## AAA domain-containing protein (ATAD1), Gallus gallus [F1NT80]

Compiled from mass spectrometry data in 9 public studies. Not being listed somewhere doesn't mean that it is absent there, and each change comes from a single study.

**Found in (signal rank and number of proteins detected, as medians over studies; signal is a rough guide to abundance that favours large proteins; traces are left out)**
• brain: #1500 of 6300 (1 study)
• liver: #1500 of 5300 (1 study)
• midbrain: #2100 of 5800 (1 study)
• DT40 cells: #2300 of 5100 (2 studies, 2200 to 2500)
• embryonic fibroblasts: #1600 of 2300 (1 study)
• bursa of Fabricius (Gallus gallus with Reticuloendotheliosis virus): #3400 of 5600 (1 study)

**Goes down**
• chondrogenic micromass cultures from chicken embryonic limb bud chondroprogenitor cells; day 15 vs day 1 of chondrogenic culture: 1.6x (n=3)
• chondrogenic micromass cultures from chicken embryonic limb bud chondroprogenitor cells; day 6 vs day 1 of chondrogenic culture: 1.9x (n=3)

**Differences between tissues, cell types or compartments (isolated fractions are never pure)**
• Gallus gallus embryo cells; migrasomes (collagen) vs cell body: 2x lower (n=3)
• Gallus gallus embryo cells; migrasomes (trypsin) vs cell body: 1.5x lower (n=2)